Proteins of Ustilago maydis FB2 cells cultured in SLac medium (rows 1–183 of 1098)

Ustilago maydis is the basidiomycete smut fungus that infects maize, and it can be grown as budding haploid cells in culture. Here FB2 cells were grown in SLac medium without added cysteine, broken open in liquid nitrogen with glass beads, and their cytoplasmic proteins were measured by label-free mass spectrometry.

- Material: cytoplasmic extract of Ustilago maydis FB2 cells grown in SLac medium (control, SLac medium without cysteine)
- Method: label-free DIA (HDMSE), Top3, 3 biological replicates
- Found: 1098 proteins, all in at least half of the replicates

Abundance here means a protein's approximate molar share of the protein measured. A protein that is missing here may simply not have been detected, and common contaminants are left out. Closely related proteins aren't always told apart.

{"rank": 1, "gene": "GAPD", "protein_name": "Glyceraldehyde-3-phosphate dehydrogenase", "matched_species": "Mycosarcoma maydis", "share (%)": 1.8}
{"rank": 2, "gene": "katG", "protein_name": "Catalase-peroxidase", "matched_species": "Mycosarcoma maydis", "share (%)": 1.6}
{"rank": 3, "gene": "UMAG_02667", "protein_name": "Succinyl-CoA:3-ketoacid-coenzyme A transferase", "matched_species": "Mycosarcoma maydis", "share (%)": 1.5}
{"rank": 4, "gene": "UMAG_10938", "protein_name": "Putative NADP-dependent mannitol dehydrogenase", "matched_species": "Mycosarcoma maydis", "share (%)": 1.2}
{"rank": 5, "gene": "UMAG_03356", "protein_name": "phosphopyruvate hydratase", "matched_species": "Mycosarcoma maydis", "share (%)": 1.1}
{"rank": 6, "gene": "UMAG_03850", "protein_name": "glutamate synthase (NADH)", "matched_species": "Mycosarcoma maydis", "share (%)": 1}
{"rank": 7, "gene": "UMAG_02442", "protein_name": "Translation elongation factor eEF1_ gamma chain", "matched_species": "Mycosarcoma maydis", "share (%)": 1}
{"rank": 8, "gene": "UMAG_00658", "protein_name": "Ribosomal 40S subunit protein S13", "matched_species": "Mycosarcoma maydis", "share (%)": 0.96}
{"rank": 9, "gene": "UMAG_10387", "protein_name": "Putative 1_4-Benzoquinone reductase", "matched_species": "Mycosarcoma maydis", "share (%)": 0.86}
{"rank": 10, "gene": "UMAG_01250", "protein_name": "Multifunctional fusion protein", "matched_species": "Mycosarcoma maydis", "share (%)": 0.82}
{"rank": 11, "gene": "UMAG_03726", "protein_name": "Peptidyl-prolyl cis-trans isomerase", "matched_species": "Mycosarcoma maydis", "share (%)": 0.8}
{"rank": 12, "gene": "UMAG_11260", "protein_name": "serine--tRNA ligase", "matched_species": "Mycosarcoma maydis", "share (%)": 0.77}
{"rank": 13, "gene": "UMAG_03071", "protein_name": "Enoyl-CoA hydratase/isomerase domain-containing protein", "matched_species": "Mycosarcoma maydis", "share (%)": 0.77}
{"rank": 14, "gene": "UMAG_05130", "protein_name": "Phosphoenolpyruvate carboxykinase (ATP)", "matched_species": "Mycosarcoma maydis", "share (%)": 0.76}
{"rank": 15, "gene": "UMAG_00934", "protein_name": "5-methyltetrahydropteroyltriglutamate--homocysteine S-methyltransferase", "matched_species": "Mycosarcoma maydis", "share (%)": 0.73}
{"rank": 16, "gene": "UMAG_12017", "protein_name": "Phosphoglycerate mutase-like protein", "matched_species": "Mycosarcoma maydis", "share (%)": 0.72}
{"rank": 17, "gene": "UMAG_11589", "protein_name": "Ribosomal 60S subunit protein L17", "matched_species": "Mycosarcoma maydis", "share (%)": 0.72}
{"rank": 18, "gene": "UMAG_10533", "protein_name": "oxoglutarate dehydrogenase (succinyl-transferring)", "matched_species": "Mycosarcoma maydis", "share (%)": 0.7}
{"rank": 19, "gene": "UMAG_00867", "protein_name": "Ribosomal 40S subunit protein S22", "matched_species": "Mycosarcoma maydis", "share (%)": 0.65}
{"rank": 20, "gene": "UMAG_10956", "protein_name": "Putative ribosomal protein P1", "matched_species": "Mycosarcoma maydis", "share (%)": 0.63}
{"rank": 21, "gene": "UMAG_10397", "protein_name": "ATP synthase subunit beta", "matched_species": "Mycosarcoma maydis", "share (%)": 0.61}
{"rank": 22, "gene": "UMAG_05019", "protein_name": "S-adenosylmethionine synthase", "matched_species": "Mycosarcoma maydis", "share (%)": 0.59}
{"rank": 23, "gene": "UMAG_00919", "protein_name": "ADP/ATP translocase", "matched_species": "Mycosarcoma maydis", "share (%)": 0.58}
{"rank": 24, "gene": "PAB1", "protein_name": "Polyadenylate-binding protein 1", "matched_species": "Mycosarcoma maydis", "share (%)": 0.56}
{"rank": 25, "gene": "UMAG_01090", "protein_name": "Putative acetyl-CoA C-acyltransferase", "matched_species": "Mycosarcoma maydis", "share (%)": 0.53}
{"rank": 26, "gene": "UMAG_02959", "protein_name": "ACB domain-containing protein", "matched_species": "Mycosarcoma maydis", "share (%)": 0.51}
{"rank": 27, "gene": "UMAG_10573", "protein_name": "Ribosomal 60S subunit protein L7", "matched_species": "Mycosarcoma maydis", "share (%)": 0.5}
{"rank": 28, "gene": "UMAG_02353", "protein_name": "Ribosomal 40S subunit protein S9", "matched_species": "Mycosarcoma maydis", "share (%)": 0.49}
{"rank": 29, "gene": "UMAG_03085", "protein_name": "Superoxide dismutase", "matched_species": "Mycosarcoma maydis", "share (%)": 0.49}
{"rank": 30, "gene": "UMAG_11498", "protein_name": "Ribosomal 60S subunit protein L4", "matched_species": "Mycosarcoma maydis", "share (%)": 0.49}
{"rank": 31, "gene": "UMAG_11344", "protein_name": "Flavin reductase like domain-containing protein", "matched_species": "Mycosarcoma maydis", "share (%)": 0.47}
{"rank": 32, "gene": "UMAG_00924", "protein_name": "Elongation factor 1-alpha", "matched_species": "Mycosarcoma maydis", "share (%)": 0.47}
{"rank": 33, "gene": "UMAG_02801", "protein_name": "Glutamate dehydrogenase", "matched_species": "Mycosarcoma maydis", "share (%)": 0.46}
{"rank": 34, "gene": "UMAG_00496", "protein_name": "Mismatch base pair and cruciform DNA recognition protein Hmp1", "matched_species": "Ustilago maydis", "share (%)": 0.46}
{"rank": 35, "gene": "UMAG_10961", "protein_name": "Glycine cleavage system H protein", "matched_species": "Mycosarcoma maydis", "share (%)": 0.46}
{"rank": 36, "gene": "UMAG_00430", "protein_name": "Aminomethyltransferase", "matched_species": "Mycosarcoma maydis", "share (%)": 0.45}
{"rank": 37, "gene": "UMAG_10197", "protein_name": "Ribosomal 40S subunit protein S23", "matched_species": "Mycosarcoma maydis", "share (%)": 0.45}
{"rank": 38, "gene": "UMAG_00403", "protein_name": "Malate dehydrogenase", "matched_species": "Mycosarcoma maydis", "share (%)": 0.45}
{"rank": 39, "gene": "UMAG_11827", "protein_name": "40S ribosomal protein S6", "matched_species": "Mycosarcoma maydis", "share (%)": 0.45}
{"rank": 40, "gene": "UMAG_10714", "protein_name": "Uncharacterized protein", "matched_species": "Mycosarcoma maydis", "share (%)": 0.44}
{"rank": 41, "gene": "UMAG_15004", "protein_name": "Malate synthase", "matched_species": "Mycosarcoma maydis", "share (%)": 0.44}
{"rank": 42, "gene": "UMAG_10586", "protein_name": "Serine hydroxymethyltransferase", "matched_species": "Mycosarcoma maydis", "share (%)": 0.42}
{"rank": 43, "gene": "UMAG_10898", "protein_name": "Short-chain alcohol dehydrogenase", "matched_species": "Mycosarcoma maydis", "share (%)": 0.42}
{"rank": 44, "gene": "UMAG_03229", "protein_name": "Uncharacterized protein", "matched_species": "Mycosarcoma maydis", "share (%)": 0.42}
{"rank": 45, "gene": "UMAG_11054", "protein_name": "peptidylprolyl isomerase", "matched_species": "Mycosarcoma maydis", "share (%)": 0.42}
{"rank": 46, "gene": "UMAG_10339", "protein_name": "Uncharacterized protein", "matched_species": "Mycosarcoma maydis", "share (%)": 0.41}
{"rank": 47, "gene": "UMAG_11719", "protein_name": "40S ribosomal protein S4", "matched_species": "Mycosarcoma maydis", "share (%)": 0.41}
{"rank": 48, "gene": "UMAG_04588", "protein_name": "Putative ubiquitin-ribosomal 40S subunit protein S31 fusion protein", "matched_species": "Mycosarcoma maydis", "share (%)": 0.41}
{"rank": 49, "gene": "UMAG_10196", "protein_name": "60S ribosomal protein L27", "matched_species": "Mycosarcoma maydis", "share (%)": 0.41}
{"rank": 50, "gene": "UMAG_02276", "protein_name": "60S ribosomal protein L6", "matched_species": "Mycosarcoma maydis", "share (%)": 0.4}
{"rank": 51, "gene": "UMAG_10373", "protein_name": "6_7-dimethyl-8-ribityllumazine synthase", "matched_species": "Mycosarcoma maydis", "share (%)": 0.4}
{"rank": 52, "gene": "UMAG_03006", "protein_name": "Putative aldo-keto reductase yakc", "matched_species": "Ustilago maydis", "share (%)": 0.4}
{"rank": 53, "gene": "UMAG_11161", "protein_name": "Malate dehydrogenase", "matched_species": "Mycosarcoma maydis", "share (%)": 0.39}
{"rank": 54, "gene": "UMAG_03511", "protein_name": "40S ribosomal protein S8", "matched_species": "Mycosarcoma maydis", "share (%)": 0.39}
{"rank": 55, "gene": "UMAG_04632", "protein_name": "Putative ribosomal protein P2", "matched_species": "Mycosarcoma maydis", "share (%)": 0.39}
{"rank": 56, "gene": "UMAG_10361", "protein_name": "Ribosomal 60S subunit protein L38", "matched_species": "Mycosarcoma maydis", "share (%)": 0.39}
{"rank": 57, "gene": "UMAG_11537", "protein_name": "Ribosomal protein L15", "matched_species": "Mycosarcoma maydis", "share (%)": 0.39}
{"rank": 58, "gene": "UMAG_00789", "protein_name": "Putative carnitine O-acetyltransferase", "matched_species": "Mycosarcoma maydis", "share (%)": 0.38}
{"rank": 59, "gene": "UMAG_05831", "protein_name": "Putative chaperone ATPase HSP60", "matched_species": "Mycosarcoma maydis", "share (%)": 0.38}
{"rank": 60, "gene": "UMAG_05139", "protein_name": "Ribosomal 40S subunit protein S2", "matched_species": "Mycosarcoma maydis", "share (%)": 0.38}
{"rank": 61, "gene": "UMAG_11551", "protein_name": "Ribosomal 40S subunit protein S19", "matched_species": "Mycosarcoma maydis", "share (%)": 0.38}
{"rank": 62, "gene": "UMAG_11411", "protein_name": "Ribosomal 40S subunit protein S24", "matched_species": "Mycosarcoma maydis", "share (%)": 0.37}
{"rank": 63, "gene": "UMAG_06070", "protein_name": "inorganic diphosphatase", "matched_species": "Mycosarcoma maydis", "share (%)": 0.37}
{"rank": 64, "gene": "UMAG_01054", "protein_name": "Pyruvate carboxylase", "matched_species": "Mycosarcoma maydis", "share (%)": 0.37}
{"rank": 65, "gene": "UMAG_01926", "protein_name": "Allantoicase domain-containing protein", "matched_species": "Mycosarcoma maydis", "share (%)": 0.37}
{"rank": 66, "gene": "UMAG_06344", "protein_name": "Putative 2-methylcitrate dehydratase", "matched_species": "Mycosarcoma maydis", "share (%)": 0.37}
{"rank": 67, "gene": "UMAG_11623", "protein_name": "Putative 60S ribosomal biogenesis GTPase subunit", "matched_species": "Mycosarcoma maydis", "share (%)": 0.36}
{"rank": 68, "gene": "UMAG_11536", "protein_name": "Ribosomal 60S subunit protein L5", "matched_species": "Mycosarcoma maydis", "share (%)": 0.36}
{"rank": 69, "gene": "UMAG_11421", "protein_name": "methylmalonate-semialdehyde dehydrogenase (CoA acylating)", "matched_species": "Mycosarcoma maydis", "share (%)": 0.36}
{"rank": 70, "gene": "UMAG_03069", "protein_name": "Acetyl-coenzyme A synthetase", "matched_species": "Mycosarcoma maydis", "share (%)": 0.35}
{"rank": 71, "gene": "UMAG_10238", "protein_name": "Ribosomal 60S subunit protein L18", "matched_species": "Mycosarcoma maydis", "share (%)": 0.35}
{"rank": 72, "gene": "UMAG_12050", "protein_name": "ATP synthase subunit d_ mitochondrial", "matched_species": "Mycosarcoma maydis", "share (%)": 0.35}
{"rank": 73, "gene": "UMAG_10213", "protein_name": "ATP synthase subunit alpha", "matched_species": "Mycosarcoma maydis", "share (%)": 0.34}
{"rank": 74, "gene": "UMAG_01049", "protein_name": "Putative acyl-CoA dehydrogenase_ medium-chain specific", "matched_species": "Mycosarcoma maydis", "share (%)": 0.34}
{"rank": 75, "gene": "UMAG_01172", "protein_name": "Succinate dehydrogenase [ubiquinone] flavoprotein subunit_ mitochondrial", "matched_species": "Mycosarcoma maydis", "share (%)": 0.34}
{"rank": 76, "gene": "fer3", "protein_name": "Siderophore peptide synthetase fer3", "matched_species": "Mycosarcoma maydis", "share (%)": 0.34}
{"rank": 77, "gene": "UMAG_11233", "protein_name": "Ribosomal 60S subunit protein L2", "matched_species": "Mycosarcoma maydis", "share (%)": 0.33}
{"rank": 78, "gene": "UMAG_10682", "protein_name": "Putative L-lactate dehydrogenase (Cytochrome b2)", "matched_species": "Mycosarcoma maydis", "share (%)": 0.33}
{"rank": 79, "gene": "UMAG_11103", "protein_name": "Ribosomal 60S subunit protein L3", "matched_species": "Mycosarcoma maydis", "share (%)": 0.33}
{"rank": 80, "gene": "UMAG_11821", "protein_name": "60S ribosomal protein L8", "matched_species": "Mycosarcoma maydis", "share (%)": 0.33}
{"rank": 81, "gene": "UMAG_06414", "protein_name": "Polyketide synthase", "matched_species": "Mycosarcoma maydis", "share (%)": 0.33}
{"rank": 82, "gene": "UMAG_00674", "protein_name": "Fructose-bisphosphate aldolase", "matched_species": "Mycosarcoma maydis", "share (%)": 0.32}
{"rank": 83, "gene": "UMAG_10702", "protein_name": "Ribosomal 60S subunit protein L9", "matched_species": "Mycosarcoma maydis", "share (%)": 0.32}
{"rank": 84, "gene": "UMAG_10783", "protein_name": "lactoylglutathione lyase", "matched_species": "Mycosarcoma maydis", "share (%)": 0.32}
{"rank": 85, "gene": "UMAG_01366", "protein_name": "Putative 14-3-3 family protein BMH1", "matched_species": "Mycosarcoma maydis", "share (%)": 0.32}
{"rank": 86, "gene": "UMAG_01018", "protein_name": "Peptidyl-prolyl cis-trans isomerase", "matched_species": "Mycosarcoma maydis", "share (%)": 0.31}
{"rank": 87, "gene": "RPS1", "protein_name": "Small ribosomal subunit protein eS1", "matched_species": "Mycosarcoma maydis", "share (%)": 0.31}
{"rank": 88, "gene": "UMAG_11741", "protein_name": "NADP-dependent oxidoreductase domain-containing protein", "matched_species": "Mycosarcoma maydis", "share (%)": 0.31}
{"rank": 89, "gene": "UMAG_03734", "protein_name": "Adenosylhomocysteinase", "matched_species": "Mycosarcoma maydis", "share (%)": 0.31}
{"rank": 90, "gene": "UMAG_02267", "protein_name": "Uncharacterized protein", "matched_species": "Mycosarcoma maydis", "share (%)": 0.31}
{"rank": 91, "gene": "UMAG_00926", "protein_name": "Ribosomal 60S subunit protein L16", "matched_species": "Mycosarcoma maydis", "share (%)": 0.3}
{"rank": 92, "gene": "UMAG_01005", "protein_name": "ATP-citrate synthase", "matched_species": "Mycosarcoma maydis", "share (%)": 0.3}
{"rank": 93, "gene": "UMAG_03398", "protein_name": "Beta-lactamase-related domain-containing protein", "matched_species": "Mycosarcoma maydis", "share (%)": 0.29}
{"rank": 94, "gene": "UMAG_04681", "protein_name": "DUF829-domain-containing protein", "matched_species": "Mycosarcoma maydis", "share (%)": 0.29}
{"rank": 95, "gene": "UMAG_10110", "protein_name": "60S ribosomal protein L36", "matched_species": "Mycosarcoma maydis", "share (%)": 0.29}
{"rank": 96, "gene": "UMAG_11232", "protein_name": "Putative actin", "matched_species": "Mycosarcoma maydis", "share (%)": 0.29}
{"rank": 97, "gene": "UMAG_01710", "protein_name": "Peptidase M20 dimerisation domain-containing protein", "matched_species": "Mycosarcoma maydis", "share (%)": 0.28}
{"rank": 98, "gene": "UMAG_04899", "protein_name": "Aspartate-semialdehyde dehydrogenase", "matched_species": "Mycosarcoma maydis", "share (%)": 0.28}
{"rank": 99, "gene": "UMAG_01189", "protein_name": "Putative translation elongation factor 1 subunit beta", "matched_species": "Mycosarcoma maydis", "share (%)": 0.28}
{"rank": 100, "gene": "UMAG_04855", "protein_name": "Ribosomal 60S subunit protein L26", "matched_species": "Mycosarcoma maydis", "share (%)": 0.28}
{"rank": 101, "gene": "UMAG_01060", "protein_name": "Ribosomal 40S subunit protein S18", "matched_species": "Mycosarcoma maydis", "share (%)": 0.28}
{"rank": 102, "gene": "UMAG_02079", "protein_name": "Ribosomal 40S subunit protein S10", "matched_species": "Mycosarcoma maydis", "share (%)": 0.28}
{"rank": 103, "gene": "UMAG_10236", "protein_name": "Ribosomal 40S subunit protein S11", "matched_species": "Mycosarcoma maydis", "share (%)": 0.28}
{"rank": 104, "gene": "UMAG_02057", "protein_name": "Putative hsp90 cochaperone", "matched_species": "Mycosarcoma maydis", "share (%)": 0.27}
{"rank": 105, "gene": "UMAG_01209", "protein_name": "Putative Hsp70 family ATPase SSC1", "matched_species": "Mycosarcoma maydis", "share (%)": 0.27}
{"rank": 106, "gene": "UMAG_10953", "protein_name": "Thioredoxin", "matched_species": "Mycosarcoma maydis", "share (%)": 0.27}
{"rank": 107, "gene": "UMAG_03308", "protein_name": "leucyl aminopeptidase", "matched_species": "Mycosarcoma maydis", "share (%)": 0.27}
{"rank": 108, "gene": "RPS0", "protein_name": "Small ribosomal subunit protein uS2", "matched_species": "Mycosarcoma maydis", "share (%)": 0.27}
{"rank": 109, "gene": "UMAG_12186", "protein_name": "coproporphyrinogen oxidase", "matched_species": "Mycosarcoma maydis", "share (%)": 0.27}
{"rank": 110, "gene": "UMAG_00816", "protein_name": "4-amino-5-hydroxymethyl-2-methylpyrimidine phosphate synthase", "matched_species": "Mycosarcoma maydis", "share (%)": 0.26}
{"rank": 111, "gene": "UMAG_11135", "protein_name": "40S ribosomal protein S27", "matched_species": "Mycosarcoma maydis", "share (%)": 0.26}
{"rank": 112, "gene": "UMAG_05662", "protein_name": "Putative porin", "matched_species": "Mycosarcoma maydis", "share (%)": 0.26}
{"rank": 113, "gene": "UMAG_10163", "protein_name": "60S ribosomal protein L20", "matched_species": "Mycosarcoma maydis", "share (%)": 0.25}
{"rank": 114, "gene": "UMAG_02924", "protein_name": "Ribosomal 60S subunit protein L13", "matched_species": "Mycosarcoma maydis", "share (%)": 0.25}
{"rank": 115, "gene": "UMAG_02189", "protein_name": "Putative 3-hydroxyisobutyrate dehydrogenase", "matched_species": "Mycosarcoma maydis", "share (%)": 0.25}
{"rank": 116, "gene": "UMAG_10842", "protein_name": "Ribosomal 60S subunit protein L10", "matched_species": "Mycosarcoma maydis", "share (%)": 0.25}
{"rank": 117, "gene": "UMAG_05998", "protein_name": "Ribosomal 60S subunit protein L25", "matched_species": "Mycosarcoma maydis", "share (%)": 0.25}
{"rank": 118, "gene": "hcs1", "protein_name": "Hydroxymethylglutaryl-CoA synthase", "matched_species": "Mycosarcoma maydis", "share (%)": 0.24}
{"rank": 119, "gene": "UMAG_01634", "protein_name": "Ribosomal protein L19", "matched_species": "Mycosarcoma maydis", "share (%)": 0.24}
{"rank": 120, "gene": "UMAG_02783", "protein_name": "Branched-chain amino acid aminotransferase", "matched_species": "Mycosarcoma maydis", "share (%)": 0.24}
{"rank": 121, "gene": "UMAG_04285", "protein_name": "Isocitrate lyase", "matched_species": "Mycosarcoma maydis", "share (%)": 0.24}
{"rank": 122, "gene": "UMAG_10699", "protein_name": "Importin subunit alpha", "matched_species": "Mycosarcoma maydis", "share (%)": 0.23}
{"rank": 123, "gene": "UMAG_05832", "protein_name": "Putative heat shock protein 10 (Chaperonin CPN10)", "matched_species": "Mycosarcoma maydis", "share (%)": 0.23}
{"rank": 124, "gene": "UMAG_02642", "protein_name": "Nitroreductase domain-containing protein", "matched_species": "Mycosarcoma maydis", "share (%)": 0.23}
{"rank": 125, "gene": "UMAG_05988", "protein_name": "Intradiol ring-cleavage dioxygenases domain-containing protein", "matched_species": "Mycosarcoma maydis", "share (%)": 0.23}
{"rank": 126, "gene": "UMAG_05031", "protein_name": "Ribosomal protein", "matched_species": "Mycosarcoma maydis", "share (%)": 0.23}
{"rank": 127, "gene": "UMAG_01843", "protein_name": "Putative acetyl-CoA C-acyltransferase", "matched_species": "Mycosarcoma maydis", "share (%)": 0.23}
{"rank": 128, "gene": "UMAG_11619", "protein_name": "Ribosomal 60S subunit protein L22", "matched_species": "Mycosarcoma maydis", "share (%)": 0.23}
{"rank": 129, "gene": "UMAG_06055", "protein_name": "60S acidic ribosomal protein P0", "matched_species": "Mycosarcoma maydis", "share (%)": 0.23}
{"rank": 130, "gene": "UMS2", "protein_name": "Heat shock 70 kDa protein 2", "matched_species": "Mycosarcoma maydis", "share (%)": 0.23}
{"rank": 131, "gene": "UMAG_00109", "protein_name": "Putative dihydroxyacetone kinase", "matched_species": "Mycosarcoma maydis", "share (%)": 0.23}
{"rank": 132, "gene": "UMAG_04138", "protein_name": "Transaldolase", "matched_species": "Mycosarcoma maydis", "share (%)": 0.22}
{"rank": 133, "gene": "UMAG_10146", "protein_name": "Putative guanine nucleotide-binding protein subunit beta", "matched_species": "Mycosarcoma maydis", "share (%)": 0.22}
{"rank": 134, "gene": "UMAG_11449", "protein_name": "Phenol 2-monooxygenase", "matched_species": "Mycosarcoma maydis", "share (%)": 0.22}
{"rank": 135, "gene": "UMAG_01627", "protein_name": "Citrate synthase", "matched_species": "Mycosarcoma maydis", "share (%)": 0.22}
{"rank": 136, "gene": "UMAG_10114", "protein_name": "Ribosomal 40S subunit protein S16", "matched_species": "Mycosarcoma maydis", "share (%)": 0.22}
{"rank": 137, "gene": "UMAG_02715", "protein_name": "Putative acetyl-CoA C-acyltransferase", "matched_species": "Mycosarcoma maydis", "share (%)": 0.22}
{"rank": 138, "gene": "UMAG_02899", "protein_name": "Aconitate hydratase_ mitochondrial", "matched_species": "Mycosarcoma maydis", "share (%)": 0.22}
{"rank": 139, "gene": "UMAG_10469", "protein_name": "Ribosomal 40S subunit protein S5", "matched_species": "Mycosarcoma maydis", "share (%)": 0.22}
{"rank": 140, "gene": "UMAG_06185", "protein_name": "Putative acyl-CoA dehydrogenase short-branched chain", "matched_species": "Mycosarcoma maydis", "share (%)": 0.21}
{"rank": 141, "gene": "UMAG_10841", "protein_name": "Ribosomal 60S subunit protein L28", "matched_species": "Mycosarcoma maydis", "share (%)": 0.21}
{"rank": 142, "gene": "UMAG_00862", "protein_name": "Ribosomal 60S subunit protein L14", "matched_species": "Mycosarcoma maydis", "share (%)": 0.21}
{"rank": 143, "gene": "UMAG_00122", "protein_name": "Acyl-CoA dehydrogenase", "matched_species": "Mycosarcoma maydis", "share (%)": 0.21}
{"rank": 144, "gene": "SDH2", "protein_name": "Succinate dehydrogenase [ubiquinone] iron-sulfur subunit, mitochondrial", "matched_species": "Mycosarcoma maydis", "share (%)": 0.21}
{"rank": 145, "gene": "UMAG_04926", "protein_name": "Putative aspartyl protease", "matched_species": "Mycosarcoma maydis", "share (%)": 0.21}
{"rank": 146, "gene": "UMAG_03798", "protein_name": "tryptophan--tRNA ligase", "matched_species": "Mycosarcoma maydis", "share (%)": 0.2}
{"rank": 147, "gene": "UMAG_01974", "protein_name": "Transcription factor", "matched_species": "Mycosarcoma maydis", "share (%)": 0.2}
{"rank": 148, "gene": "UMAG_10434", "protein_name": "Elongation factor 2", "matched_species": "Mycosarcoma maydis", "share (%)": 0.2}
{"rank": 149, "gene": "UMAG_03299", "protein_name": "Triosephosphate isomerase", "matched_species": "Mycosarcoma maydis", "share (%)": 0.2}
{"rank": 150, "gene": "UMAG_04967", "protein_name": "transketolase", "matched_species": "Mycosarcoma maydis", "share (%)": 0.2}
{"rank": 151, "gene": "UMAG_12282", "protein_name": "Eukaryotic translation initiation factor 3 subunit K", "matched_species": "Mycosarcoma maydis", "share (%)": 0.2}
{"rank": 152, "gene": "UMAG_00573", "protein_name": "Uncharacterized protein", "matched_species": "Mycosarcoma maydis", "share (%)": 0.19}
{"rank": 153, "gene": "UMAG_01971", "protein_name": "CENP-V/GFA domain-containing protein", "matched_species": "Mycosarcoma maydis", "share (%)": 0.19}
{"rank": 154, "gene": "UMAG_05586", "protein_name": "Hydroxyquinol-1_2-dioxygenase", "matched_species": "Mycosarcoma maydis", "share (%)": 0.19}
{"rank": 155, "gene": "UMAG_11400", "protein_name": "Thiamine thiazole synthase", "matched_species": "Mycosarcoma maydis", "share (%)": 0.19}
{"rank": 156, "gene": "UMAG_10290", "protein_name": "alanine--glyoxylate transaminase", "matched_species": "Mycosarcoma maydis", "share (%)": 0.19}
{"rank": 157, "gene": "UMAG_10681", "protein_name": "Acetohydroxy-acid reductoisomerase", "matched_species": "Mycosarcoma maydis", "share (%)": 0.19}
{"rank": 158, "gene": "UMAG_00635", "protein_name": "MICOS complex subunit MIC60", "matched_species": "Mycosarcoma maydis", "share (%)": 0.19}
{"rank": 159, "gene": "UMAG_10526", "protein_name": "Putative Hsp70 family ATPase SSB2", "matched_species": "Mycosarcoma maydis", "share (%)": 0.18}
{"rank": 160, "gene": "UMAG_04871", "protein_name": "Phosphoglycerate kinase", "matched_species": "Mycosarcoma maydis", "share (%)": 0.18}
{"rank": 161, "gene": "UMAG_02577", "protein_name": "6-phosphogluconate dehydrogenase_ decarboxylating", "matched_species": "Mycosarcoma maydis", "share (%)": 0.18}
{"rank": 162, "gene": "UMAG_10621", "protein_name": "Ribosomal 60S subunit protein L32", "matched_species": "Mycosarcoma maydis", "share (%)": 0.18}
{"rank": 163, "gene": "UMAG_12131", "protein_name": "Translationally-controlled tumor protein homolog", "matched_species": "Mycosarcoma maydis", "share (%)": 0.18}
{"rank": 164, "gene": "UMAG_10331", "protein_name": "Redoxin domain-containing protein", "matched_species": "Mycosarcoma maydis", "share (%)": 0.18}
{"rank": 165, "gene": "UMAG_02708", "protein_name": "Putative cytochrome c isoform 2", "matched_species": "Mycosarcoma maydis", "share (%)": 0.18}
{"rank": 166, "gene": "UMAG_11598", "protein_name": "NADP-dependent oxidoreductase domain-containing protein", "matched_species": "Mycosarcoma maydis", "share (%)": 0.18}
{"rank": 167, "gene": "UMAG_04943", "protein_name": "40S ribosomal protein S26", "matched_species": "Mycosarcoma maydis", "share (%)": 0.18}
{"rank": 168, "gene": "UMAG_02485", "protein_name": "Putative GTP-binding protein ypt5", "matched_species": "Mycosarcoma maydis", "share (%)": 0.18}
{"rank": 169, "gene": "UMAG_01861", "protein_name": "Enoyl reductase (ER) domain-containing protein", "matched_species": "Mycosarcoma maydis", "share (%)": 0.18}
{"rank": 170, "gene": "UMAG_10903", "protein_name": "Putative proteasome regulatory particle lid subunit RPN7", "matched_species": "Mycosarcoma maydis", "share (%)": 0.18}
{"rank": 171, "gene": "UMAG_10053", "protein_name": "Carbonic anhydrase", "matched_species": "Mycosarcoma maydis", "share (%)": 0.17}
{"rank": 172, "gene": "UMAG_03533", "protein_name": "Ribosomal 60S subunit protein L23", "matched_species": "Mycosarcoma maydis", "share (%)": 0.17}
{"rank": 173, "gene": "TEF3", "protein_name": "Elongation factor 3", "matched_species": "Mycosarcoma maydis", "share (%)": 0.17}
{"rank": 174, "gene": "UMAG_11722", "protein_name": "Putative type I HSP40 co-chaperone YDJ1", "matched_species": "Mycosarcoma maydis", "share (%)": 0.17}
{"rank": 175, "gene": "UMAG_02201", "protein_name": "Methyltransferase type 11 domain-containing protein", "matched_species": "Mycosarcoma maydis", "share (%)": 0.17}
{"rank": 176, "gene": "UMAG_11944", "protein_name": "Putative glycerol 2-dehydrogenase (NADP(+))", "matched_species": "Mycosarcoma maydis", "share (%)": 0.17}
{"rank": 177, "gene": "UMAG_11238", "protein_name": "Ribosome maturation protein SDO1/SBDS N-terminal domain-containing protein", "matched_species": "Mycosarcoma maydis", "share (%)": 0.17}
{"rank": 178, "gene": "UMAG_03971", "protein_name": "gluconokinase", "matched_species": "Mycosarcoma maydis", "share (%)": 0.17}
{"rank": 179, "gene": "UMAG_00855", "protein_name": "proline--tRNA ligase", "matched_species": "Mycosarcoma maydis", "share (%)": 0.16}
{"rank": 180, "gene": "UMAG_10360", "protein_name": "Ribosomal 40S subunit protein S14", "matched_species": "Mycosarcoma maydis", "share (%)": 0.16}
{"rank": 181, "gene": "UMAG_05040", "protein_name": "40S ribosomal protein S7", "matched_species": "Mycosarcoma maydis", "share (%)": 0.16}
{"rank": 182, "gene": "UMAG_04939", "protein_name": "Arginase", "matched_species": "Mycosarcoma maydis", "share (%)": 0.16}
{"rank": 183, "gene": "UMAG_10625", "protein_name": "Ribosomal 60S subunit protein L24", "matched_species": "Mycosarcoma maydis", "share (%)": 0.16}

Glycolytic enzymes (glyceraldehyde-3-phosphate dehydrogenase, enolase) and catalase-peroxidase lead the list, with many ribosomal proteins and translation factors close behind. Gluconeogenic and glyoxylate-cycle enzymes such as phosphoenolpyruvate carboxykinase and malate synthase also rank high, along with glycine cleavage system components.